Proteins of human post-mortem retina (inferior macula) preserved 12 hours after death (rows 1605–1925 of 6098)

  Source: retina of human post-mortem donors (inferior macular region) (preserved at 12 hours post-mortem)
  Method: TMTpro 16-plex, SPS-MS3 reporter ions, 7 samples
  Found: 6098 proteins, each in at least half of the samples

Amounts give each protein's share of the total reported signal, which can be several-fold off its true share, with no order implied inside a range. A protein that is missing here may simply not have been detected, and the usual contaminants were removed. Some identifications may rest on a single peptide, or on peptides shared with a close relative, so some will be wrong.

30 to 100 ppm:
{"symbol": "ABCB7", "protein": "Iron-sulfur clusters transporter ABCB7, mitochondrial"}
{"symbol": "ABHD16A", "protein": "Phosphatidylserine lipase ABHD16A"}
{"symbol": "ABLIM2", "protein": "Actin-binding LIM protein 2"}
{"symbol": "ACOX1", "protein": "Peroxisomal acyl-coenzyme A oxidase 1"}
{"symbol": "ADNP", "protein": "Activity-dependent neuroprotector homeobox protein"}
{"symbol": "ADSL", "protein": "Adenylosuccinate lyase"}
{"symbol": "ADSS1", "protein": "Adenylosuccinate synthetase isozyme 1"}
{"symbol": "AGFG1", "protein": "Arf-GAP domain and FG repeat-containing protein 1"}
{"symbol": "AGO2", "protein": "Protein argonaute-2"}
{"symbol": "AIMP1", "protein": "Aminoacyl tRNA synthase complex-interacting multifunctional protein 1"}
{"symbol": "AIMP2", "protein": "Aminoacyl tRNA synthase complex-interacting multifunctional protein 2"}
{"symbol": "AIP", "protein": "AH receptor-interacting protein"}
{"symbol": "AK4", "protein": "Adenylate kinase 4, mitochondrial"}
{"symbol": "ALAD", "protein": "Delta-aminolevulinic acid dehydratase"}
{"symbol": "ANK1", "protein": "Ankyrin-1"}
{"symbol": "AP1M1", "protein": "AP-1 complex subunit mu-1"}
{"symbol": "APPL2", "protein": "DCC-interacting protein 13-beta"}
{"symbol": "AQP4", "protein": "Aquaporin-4"}
{"symbol": "ARF6", "protein": "ADP-ribosylation factor 6"}
{"symbol": "ARFGAP1", "protein": "ADP-ribosylation factor GTPase-activating protein 1"}
{"symbol": "ARIH1", "protein": "E3 ubiquitin-protein ligase ARIH1"}
{"symbol": "ARL2", "protein": "ADP-ribosylation factor-like protein 2"}
{"symbol": "ARL6", "protein": "ADP-ribosylation factor-like protein 6"}
{"symbol": "ARMC1", "protein": "Armadillo repeat-containing protein 1"}
{"symbol": "ARMC9", "protein": "LisH domain-containing protein ARMC9"}
{"symbol": "ARPC1A", "protein": "Actin-related protein 2/3 complex subunit 1A"}
{"symbol": "ASH2L", "protein": "Set1/Ash2 histone methyltransferase complex subunit ASH2"}
{"symbol": "ATAD1", "protein": "Outer mitochondrial transmembrane helix translocase"}
{"symbol": "ATL1", "protein": "Atlastin-1"}
{"symbol": "ATOX1", "protein": "Copper transport protein ATOX1"}
{"symbol": "ATP13A1", "protein": "Endoplasmic reticulum transmembrane helix translocase"}
{"symbol": "ATP5MC1", "protein": "ATP synthase F(0) complex subunit C1, mitochondrial"}
{"symbol": "ATP6V0C", "protein": "V-type proton ATPase 16 kDa proteolipid subunit c"}
{"symbol": "BAG2", "protein": "BAG family molecular chaperone regulator 2"}
{"symbol": "BAG3", "protein": "BAG family molecular chaperone regulator 3"}
{"symbol": "BBS2", "protein": "BBSome complex member BBS2"}
{"symbol": "BCAT1", "protein": "Branched-chain-amino-acid aminotransferase, cytosolic"}
{"symbol": "BCS1L", "protein": "Mitochondrial chaperone BCS1"}
{"symbol": "BDH2", "protein": "Dehydrogenase/reductase SDR family member 6"}
{"symbol": "CAMK1D", "protein": "Calcium/calmodulin-dependent protein kinase type 1D"}
{"symbol": "CAMK2G", "protein": "Calcium/calmodulin-dependent protein kinase type II subunit gamma"}
{"symbol": "CAPNS1", "protein": "Calpain small subunit 1"}
{"symbol": "CAPZA1", "protein": "F-actin-capping protein subunit alpha-1"}
{"symbol": "CAT", "protein": "Catalase"}
{"symbol": "CBX5", "protein": "Chromobox protein homolog 5"}
{"symbol": "CCDC127", "protein": "Coiled-coil domain-containing protein 127"}
{"symbol": "CCDC6", "protein": "Coiled-coil domain-containing protein 6"}
{"symbol": "CCDC91", "protein": "Coiled-coil domain-containing protein 91"}
{"symbol": "CDC73", "protein": "Parafibromin"}
{"symbol": "CDK5", "protein": "Cyclin-dependent kinase 5"}
{"symbol": "CDK5RAP3", "protein": "CDK5 regulatory subunit-associated protein 3"}
{"symbol": "CDO1", "protein": "Cysteine dioxygenase type 1"}
{"symbol": "CDS2", "protein": "Phosphatidate cytidylyltransferase 2"}
{"symbol": "CETN2", "protein": "Centrin-2"}
{"symbol": "CHERP", "protein": "Calcium homeostasis endoplasmic reticulum protein"}
{"symbol": "CHID1", "protein": "Chitinase domain-containing protein 1"}
{"symbol": "CHL1", "protein": "Neural cell adhesion molecule L1-like protein"}
{"symbol": "CHMP5", "protein": "Charged multivesicular body protein 5"}
{"symbol": "CHMP6", "protein": "Charged multivesicular body protein 6"}
{"symbol": "CHORDC1", "protein": "Cysteine and histidine-rich domain-containing protein 1"}
{"symbol": "CLIC5", "protein": "Chloride intracellular channel protein 5"}
{"symbol": "CLIC6", "protein": "Chloride intracellular channel protein 6"}
{"symbol": "COX7A2", "protein": "Cytochrome c oxidase subunit 7A2, mitochondrial"}
{"symbol": "CRELD1", "protein": "Protein disulfide isomerase CRELD1"}
{"symbol": "CSRP2", "protein": "Cysteine and glycine-rich protein 2"}
{"symbol": "CST3", "protein": "Cystatin-C"}
{"symbol": "CTNNBL1", "protein": "Beta-catenin-like protein 1"}
{"symbol": "CTNND1", "protein": "Catenin delta-1"}
{"symbol": "CTTN", "protein": "Src substrate cortactin"}
{"symbol": "CUL1", "protein": "Cullin-1"}
{"symbol": "CWF19L1", "protein": "CWF19-like protein 1"}
{"symbol": "CYRIB", "protein": "CYFIP-related Rac1 interactor B"}
{"symbol": "CZIB", "protein": "CXXC motif containing zinc binding protein"}
{"symbol": "DCLK2", "protein": "Serine/threonine-protein kinase DCLK2"}
{"symbol": "DCTN5", "protein": "Dynactin subunit 5"}
{"symbol": "DDX23", "protein": "Probable ATP-dependent RNA helicase DDX23"}
{"symbol": "DFFA", "protein": "DNA fragmentation factor subunit alpha"}
{"symbol": "DHX30", "protein": "ATP-dependent RNA helicase DHX30"}
{"symbol": "DIAPH1", "protein": "Protein diaphanous homolog 1"}
{"symbol": "DIP2B", "protein": "Disco-interacting protein 2 homolog B"}
{"symbol": "DIRAS2", "protein": "GTP-binding protein Di-Ras2"}
{"symbol": "DIS3", "protein": "Exosome complex exonuclease RRP44"}
{"symbol": "DMD", "protein": "Dystrophin"}
{"symbol": "DNAJB1", "protein": "DnaJ homolog subfamily B member 1"}
{"symbol": "DNAJB11", "protein": "DnaJ homolog subfamily B member 11"}
{"symbol": "DNAJB6", "protein": "DnaJ homolog subfamily B member 6"}
{"symbol": "DPCD", "protein": "Protein DPCD"}
{"symbol": "DPP7", "protein": "Dipeptidyl peptidase 2"}
{"symbol": "DTD1", "protein": "D-aminoacyl-tRNA deacylase 1"}
{"symbol": "DYNC1I1", "protein": "Cytoplasmic dynein 1 intermediate chain 1"}
{"symbol": "DYNC1I2", "protein": "Cytoplasmic dynein 1 intermediate chain 2"}
{"symbol": "DYNC1LI2", "protein": "Cytoplasmic dynein 1 light intermediate chain 2"}
{"symbol": "DYNLL1", "protein": "Dynein light chain 1, cytoplasmic"}
{"symbol": "ECPAS", "protein": "Proteasome adapter and scaffold protein ECM29"}
{"symbol": "EIF2A", "protein": "Eukaryotic translation initiation factor 2A"}
{"symbol": "EIF2AK2", "protein": "Interferon-induced, double-stranded RNA-activated protein kinase"}
{"symbol": "EIF3I", "protein": "Eukaryotic translation initiation factor 3 subunit I"}
{"symbol": "EIF4E", "protein": "Eukaryotic translation initiation factor 4E"}
{"symbol": "EIF5B", "protein": "Eukaryotic translation initiation factor 5B"}
{"symbol": "ELOC", "protein": "Elongin-C"}
{"symbol": "ELP1", "protein": "Elongator complex protein 1"}
{"symbol": "EML3", "protein": "Echinoderm microtubule-associated protein-like 3"}
{"symbol": "EPB41L5", "protein": "Band 4.1-like protein 5"}
{"symbol": "ERGIC3", "protein": "Endoplasmic reticulum-Golgi intermediate compartment protein 3"}
{"symbol": "ERLEC1", "protein": "Endoplasmic reticulum lectin 1"}
{"symbol": "F3", "protein": "Tissue factor"}
{"symbol": "FABP3", "protein": "Fatty acid-binding protein, heart"}
{"symbol": "FAF1", "protein": "FAS-associated factor 1"}
{"symbol": "FAIM", "protein": "Fas apoptotic inhibitory molecule 1"}
{"symbol": "FAM162A", "protein": "Protein FAM162A"}
{"symbol": "FIS1", "protein": "Mitochondrial fission 1 protein"}
{"symbol": "FMN1", "protein": "Formin-1"}
{"symbol": "FSCN2", "protein": "Fascin-2"}
{"symbol": "G3BP2", "protein": "Ras GTPase-activating protein-binding protein 2"}
{"symbol": "GAA", "protein": "Lysosomal alpha-glucosidase"}
{"symbol": "GGCT", "protein": "Gamma-glutamylcyclotransferase"}
{"symbol": "GLMN", "protein": "Glomulin"}
{"symbol": "GNAQ", "protein": "Guanine nucleotide-binding protein G(q) subunit alpha"}
{"symbol": "GORASP2", "protein": "Golgi reassembly-stacking protein 2"}
{"symbol": "GPR37", "protein": "Prosaposin receptor GPR37"}
{"symbol": "GSTM1", "protein": "Glutathione S-transferase Mu 1"}
{"symbol": "GUCA1A", "protein": "Guanylyl cyclase-activating protein 1"}
{"symbol": "GUCY1A2", "protein": "Guanylate cyclase soluble subunit alpha-2"}
{"symbol": "H1-4", "protein": "Histone H1.4"}
{"symbol": "HEXB", "protein": "Beta-hexosaminidase subunit beta"}
{"symbol": "HMGN4", "protein": "High mobility group nucleosome-binding domain-containing protein 4"}
{"symbol": "HMGN5", "protein": "High mobility group nucleosome-binding domain-containing protein 5"}
{"symbol": "HSPB8", "protein": "Heat shock protein beta-8"}
{"symbol": "HTT", "protein": "Huntingtin"}
{"symbol": "IDE", "protein": "Insulin-degrading enzyme"}
{"symbol": "IDI1", "protein": "Isopentenyl-diphosphate Delta-isomerase 1"}
{"symbol": "IFT27", "protein": "Intraflagellar transport protein 27 homolog"}
{"symbol": "IGHG2", "protein": "Immunoglobulin heavy constant gamma 2"}
{"symbol": "IGSF8", "protein": "Immunoglobulin superfamily member 8"}
{"symbol": "IK", "protein": "Protein Red"}
{"symbol": "INPP1", "protein": "Inositol polyphosphate 1-phosphatase"}
{"symbol": "INPP5K", "protein": "Inositol polyphosphate 5-phosphatase K"}
{"symbol": "IQGAP2", "protein": "Ras GTPase-activating-like protein IQGAP2"}
{"symbol": "ITPA", "protein": "Inosine triphosphate pyrophosphatase"}
{"symbol": "KBTBD11", "protein": "Kelch repeat and BTB domain-containing protein 11"}
{"symbol": "KGD4", "protein": "Alpha-ketoglutarate dehydrogenase component 4"}
{"symbol": "KLC2", "protein": "Kinesin light chain 2"}
{"symbol": "KYAT3", "protein": "Kynurenine--oxoglutarate transaminase 3"}
{"symbol": "L2HGDH", "protein": "L-2-hydroxyglutarate dehydrogenase, mitochondrial"}
{"symbol": "LIMA1", "protein": "LIM domain and actin-binding protein 1"}
{"symbol": "LIN7C", "protein": "Protein lin-7 homolog C"}
{"symbol": "LMCD1", "protein": "LIM and cysteine-rich domains protein 1"}
{"symbol": "LMOD1", "protein": "Leiomodin-1"}
{"symbol": "LSM2", "protein": "U6 snRNA-associated Sm-like protein LSm2"}
{"symbol": "LSM8", "protein": "U6 snRNA-associated Sm-like protein LSm8"}
{"symbol": "LYPLA2", "protein": "Acyl-protein thioesterase 2"}
{"symbol": "LYPLAL1", "protein": "Lysophospholipase-like protein 1"}
{"symbol": "M6PR", "protein": "Cation-dependent mannose-6-phosphate receptor"}
{"symbol": "MB", "protein": "Myoglobin"}
{"symbol": "MBD1", "protein": "Methyl-CpG-binding domain protein 1"}
{"symbol": "MECR", "protein": "Enoyl-[acyl-carrier-protein] reductase, mitochondrial"}
{"symbol": "MESD", "protein": "LRP chaperone MESD"}
{"symbol": "METAP2", "protein": "Methionine aminopeptidase 2"}
{"symbol": "MFN2", "protein": "Mitofusin-2"}
{"symbol": "MPI", "protein": "Mannose-6-phosphate isomerase"}
{"symbol": "MRPL11", "protein": "Large ribosomal subunit protein uL11m"}
{"symbol": "MRPS27", "protein": "Small ribosomal subunit protein mS27"}
{"symbol": "MSH2", "protein": "DNA mismatch repair protein Msh2"}
{"symbol": "MT-CO1", "protein": "Cytochrome c oxidase subunit 1"}
{"symbol": "MT-ND1", "protein": "NADH-ubiquinone oxidoreductase chain 1"}
{"symbol": "MVP", "protein": "Major vault protein"}
{"symbol": "NAPRT", "protein": "Nicotinate phosphoribosyltransferase"}
{"symbol": "NCAM2", "protein": "Neural cell adhesion molecule 2"}
{"symbol": "NCDN", "protein": "Neurochondrin"}
{"symbol": "NCLN", "protein": "BOS complex subunit NCLN"}
{"symbol": "NCOA5", "protein": "Nuclear receptor coactivator 5"}
{"symbol": "NDRG3", "protein": "Protein NDRG3"}
{"symbol": "NES", "protein": "Nestin"}
{"symbol": "NKIRAS1", "protein": "NF-kappa-B inhibitor-interacting Ras-like protein 1"}
{"symbol": "NME3", "protein": "Nucleoside diphosphate kinase 3"}
{"symbol": "NPLOC4", "protein": "Nuclear protein localization protein 4 homolog"}
{"symbol": "NQO2", "protein": "Ribosyldihydronicotinamide dehydrogenase [quinone]"}
{"symbol": "NUDCD3", "protein": "NudC domain-containing protein 3"}
{"symbol": "NUP107", "protein": "Nuclear pore complex protein Nup107"}
{"symbol": "NUP155", "protein": "Nuclear pore complex protein Nup155"}
{"symbol": "NUP98", "protein": "Nuclear pore complex protein Nup98-Nup96"}
{"symbol": "NXF1", "protein": "Nuclear RNA export factor 1"}
{"symbol": "OCIAD1", "protein": "OCIA domain-containing protein 1"}
{"symbol": "OGDHL", "protein": "2-oxoglutarate dehydrogenase-like, mitochondrial"}
{"symbol": "OMG", "protein": "Oligodendrocyte-myelin glycoprotein"}
{"symbol": "OSBP", "protein": "Oxysterol-binding protein 1"}
{"symbol": "OXSR1", "protein": "Serine/threonine-protein kinase OSR1"}
{"symbol": "PABPC4", "protein": "Polyadenylate-binding protein 4"}
{"symbol": "PAFAH1B3", "protein": "Platelet-activating factor acetylhydrolase IB subunit alpha1"}
{"symbol": "PAICS", "protein": "Bifunctional phosphoribosylaminoimidazole carboxylase/phosphoribosylaminoimidazole succinocarboxamide synthetase"}
{"symbol": "PAIP1", "protein": "Polyadenylate-binding protein-interacting protein 1"}
{"symbol": "PAK2", "protein": "Serine/threonine-protein kinase PAK 2"}
{"symbol": "PC", "protein": "Pyruvate carboxylase, mitochondrial"}
{"symbol": "PCCB", "protein": "Propionyl-CoA carboxylase beta chain, mitochondrial"}
{"symbol": "PCM1", "protein": "Pericentriolar material 1 protein"}
{"symbol": "PDE12", "protein": "2',5'-phosphodiesterase 12"}
{"symbol": "PDE6D", "protein": "Retinal rod rhodopsin-sensitive cGMP 3',5'-cyclic phosphodiesterase subunit delta"}
{"symbol": "PDLIM1", "protein": "PDZ and LIM domain protein 1"}
{"symbol": "PDS5A", "protein": "Sister chromatid cohesion protein PDS5 homolog A"}
{"symbol": "PEF1", "protein": "Peflin"}
{"symbol": "PGP", "protein": "Glycerol-3-phosphate phosphatase"}
{"symbol": "PHAX", "protein": "Phosphorylated adapter RNA export protein"}
{"symbol": "PHYHD1", "protein": "Phytanoyl-CoA dioxygenase domain-containing protein 1"}
{"symbol": "PLCB1", "protein": "1-phosphatidylinositol 4,5-bisphosphate phosphodiesterase beta-1"}
{"symbol": "PLEKHA5", "protein": "Pleckstrin homology domain-containing family A member 5"}
{"symbol": "PLS1", "protein": "Plastin-1"}
{"symbol": "PLS3", "protein": "Plastin-3"}
{"symbol": "PLXNB2", "protein": "Plexin-B2"}
{"symbol": "PNN", "protein": "Pinin"}
{"symbol": "PNPT1", "protein": "Polyribonucleotide nucleotidyltransferase 1, mitochondrial"}
{"symbol": "POGZ", "protein": "Pogo transposable element with ZNF domain"}
{"symbol": "POR", "protein": "NADPH--cytochrome P450 reductase"}
{"symbol": "PPCS", "protein": "Phosphopantothenate--cysteine ligase"}
{"symbol": "PPIH", "protein": "Peptidyl-prolyl cis-trans isomerase H"}
{"symbol": "PPP1CB", "protein": "Serine/threonine-protein phosphatase PP1-beta catalytic subunit"}
{"symbol": "PPP1R21", "protein": "Protein phosphatase 1 regulatory subunit 21"}
{"symbol": "PPP2R5A", "protein": "Serine/threonine-protein phosphatase 2A 56 kDa regulatory subunit alpha isoform"}
{"symbol": "PPP3CA", "protein": "Protein phosphatase 3 catalytic subunit alpha"}
{"symbol": "PPP6C", "protein": "Serine/threonine-protein phosphatase 6 catalytic subunit"}
{"symbol": "PRDX4", "protein": "Peroxiredoxin-4"}
{"symbol": "PRKACA", "protein": "cAMP-dependent protein kinase catalytic subunit alpha"}
{"symbol": "PRPF4", "protein": "U4/U6 small nuclear ribonucleoprotein Prp4"}
{"symbol": "PRPH", "protein": "Peripherin"}
{"symbol": "PSAT1", "protein": "Phosphoserine aminotransferase"}
{"symbol": "PSD3", "protein": "PH and SEC7 domain-containing protein 3"}
{"symbol": "PSMD4", "protein": "26S proteasome non-ATPase regulatory subunit 4"}
{"symbol": "PSMD5", "protein": "26S proteasome non-ATPase regulatory subunit 5"}
{"symbol": "PSMD9", "protein": "26S proteasome non-ATPase regulatory subunit 9"}
{"symbol": "PSME3", "protein": "Proteasome activator complex subunit 3"}
{"symbol": "PTBP1", "protein": "Polypyrimidine tract-binding protein 1"}
{"symbol": "PTER", "protein": "N-acetyltaurine hydrolase"}
{"symbol": "RAB12", "protein": "Ras-related protein Rab-12"}
{"symbol": "RAB21", "protein": "Ras-related protein Rab-21"}
{"symbol": "RAB3C", "protein": "Ras-related protein Rab-3C"}
{"symbol": "RAB5A", "protein": "Ras-related protein Rab-5A"}
{"symbol": "RAB6B", "protein": "Ras-related protein Rab-6B"}
{"symbol": "RABGAP1", "protein": "Rab GTPase-activating protein 1"}
{"symbol": "RALGAPB", "protein": "Ral GTPase-activating protein subunit beta"}
{"symbol": "RANBP3", "protein": "Ran-binding protein 3"}
{"symbol": "RAP1GAP", "protein": "Rap1 GTPase-activating protein 1"}
{"symbol": "RBBP9", "protein": "Serine hydrolase RBBP9"}
{"symbol": "RBM10", "protein": "RNA-binding protein 10"}
{"symbol": "RECQL", "protein": "ATP-dependent DNA helicase Q1"}
{"symbol": "RELCH", "protein": "RAB11-binding protein RELCH"}
{"symbol": "RGN", "protein": "Regucalcin"}
{"symbol": "RHPN2", "protein": "Rhophilin-2"}
{"symbol": "RIDA", "protein": "2-iminobutanoate/2-iminopropanoate deaminase"}
{"symbol": "RMDN1", "protein": "Regulator of microtubule dynamics protein 1"}
{"symbol": "RMDN3", "protein": "Regulator of microtubule dynamics protein 3"}
{"symbol": "RNPS1", "protein": "RNA-binding protein with serine-rich domain 1"}
{"symbol": "ROCK2", "protein": "Rho-associated protein kinase 2"}
{"symbol": "RPL18", "protein": "Large ribosomal subunit protein eL18"}
{"symbol": "RPL29", "protein": "Large ribosomal subunit protein eL29"}
{"symbol": "RPL32", "protein": "Large ribosomal subunit protein eL32"}
{"symbol": "RPL36", "protein": "Large ribosomal subunit protein eL36"}
{"symbol": "RPRD1B", "protein": "Regulation of nuclear pre-mRNA domain-containing protein 1B"}
{"symbol": "RPS15", "protein": "Small ribosomal subunit protein uS19"}
{"symbol": "SARM1", "protein": "NAD(+) hydrolase SARM1"}
{"symbol": "SBF1", "protein": "Myotubularin-related protein 5"}
{"symbol": "SCLY", "protein": "Selenocysteine lyase"}
{"symbol": "SEC23B", "protein": "Protein transport protein Sec23B"}
{"symbol": "SF1", "protein": "Splicing factor 1"}
{"symbol": "SGTA", "protein": "Small glutamine-rich tetratricopeptide repeat-containing protein alpha"}
{"symbol": "SH3GLB2", "protein": "Endophilin-B2"}
{"symbol": "SHMT1", "protein": "Serine hydroxymethyltransferase, cytosolic"}
{"symbol": "SKIC8", "protein": "Superkiller complex protein 8"}
{"symbol": "SLC32A1", "protein": "Vesicular inhibitory amino acid transporter"}
{"symbol": "SLC38A3", "protein": "Sodium-coupled neutral amino acid transporter 3"}
{"symbol": "SLC8A1", "protein": "Sodium/calcium exchanger 1"}
{"symbol": "SLTM", "protein": "SAFB-like transcription modulator"}
{"symbol": "SMS", "protein": "Spermine synthase"}
{"symbol": "SNCA", "protein": "Alpha-synuclein"}
{"symbol": "SNRNP40", "protein": "U5 small nuclear ribonucleoprotein 40 kDa protein"}
{"symbol": "SNRPA", "protein": "U1 small nuclear ribonucleoprotein A"}
{"symbol": "SNTB1", "protein": "Beta-1-syntrophin"}
{"symbol": "SNX2", "protein": "Sorting nexin-2"}
{"symbol": "SORBS2", "protein": "Sorbin and SH3 domain-containing protein 2"}
{"symbol": "SPR", "protein": "Sepiapterin reductase"}
{"symbol": "SPTBN5", "protein": "Spectrin beta chain, non-erythrocytic 5"}
{"symbol": "SRGAP3", "protein": "SLIT-ROBO Rho GTPase-activating protein 3"}
{"symbol": "SRPRA", "protein": "Signal recognition particle receptor subunit alpha"}
{"symbol": "SSRP1", "protein": "FACT complex subunit SSRP1"}
{"symbol": "STT3B", "protein": "Dolichyl-diphosphooligosaccharide--protein glycosyltransferase subunit STT3B"}
{"symbol": "SUCLG2", "protein": "Succinate--CoA ligase [GDP-forming] subunit beta, mitochondrial"}
{"symbol": "SUPT6H", "protein": "Transcription elongation factor SPT6"}
{"symbol": "SYMPK", "protein": "Symplekin"}
{"symbol": "SYNGR3", "protein": "Synaptogyrin-3"}
{"symbol": "TBCE", "protein": "Tubulin-specific chaperone E"}
{"symbol": "TBL1XR1", "protein": "F-box-like/WD repeat-containing protein TBL1XR1"}
{"symbol": "TDRD7", "protein": "Tudor domain-containing protein 7"}
{"symbol": "THNSL1", "protein": "Threonine synthase-like 1"}
{"symbol": "THOC2", "protein": "THO complex subunit 2"}
{"symbol": "THOP1", "protein": "Thimet oligopeptidase"}
{"symbol": "TM9SF3", "protein": "Transmembrane 9 superfamily member 3"}
{"symbol": "TMEM14C", "protein": "Transmembrane protein 14C"}
{"symbol": "TMX4", "protein": "Thioredoxin-related transmembrane protein 4"}
{"symbol": "TNPO1", "protein": "Transportin-1"}
{"symbol": "TPD52", "protein": "Tumor protein D52"}
{"symbol": "TPM3", "protein": "Tropomyosin alpha-3 chain"}
{"symbol": "TPM4", "protein": "Tropomyosin alpha-4 chain"}
{"symbol": "TRAPPC4", "protein": "Trafficking protein particle complex subunit 4"}
{"symbol": "TTLL12", "protein": "Tubulin--tyrosine ligase-like protein 12"}
{"symbol": "TWF1", "protein": "Twinfilin-1"}
{"symbol": "TXN2", "protein": "Thioredoxin, mitochondrial"}
{"symbol": "TXNDC12", "protein": "Thioredoxin domain-containing protein 12"}
{"symbol": "TXNDC17", "protein": "Thioredoxin domain-containing protein 17"}
{"symbol": "U2AF1", "protein": "Splicing factor U2AF 35 kDa subunit"}
{"symbol": "UBE3B", "protein": "Ubiquitin-protein ligase E3B"}
{"symbol": "UNC45A", "protein": "Protein unc-45 homolog A"}
{"symbol": "VAC14", "protein": "Protein VAC14 homolog"}
{"symbol": "VAT1", "protein": "Synaptic vesicle membrane protein VAT-1 homolog"}
{"symbol": "VPS13C", "protein": "Intermembrane lipid transfer protein VPS13C"}
{"symbol": "VPS13D", "protein": "Intermembrane lipid transfer protein VPS13D"}
{"symbol": "VPS36", "protein": "Vacuolar protein-sorting-associated protein 36"}
{"symbol": "VSX2", "protein": "Visual system homeobox 2"}
{"symbol": "WBP11", "protein": "WW domain-binding protein 11"}
{"symbol": "WDR17", "protein": "WD repeat-containing protein 17"}
{"symbol": "WDR44", "protein": "WD repeat-containing protein 44"}
{"symbol": "WDR47", "protein": "WD repeat-containing protein 47"}
{"symbol": "ZNF385A", "protein": "Zinc finger protein 385A"}
{"symbol": "ZNF638", "protein": "Zinc finger protein 638"}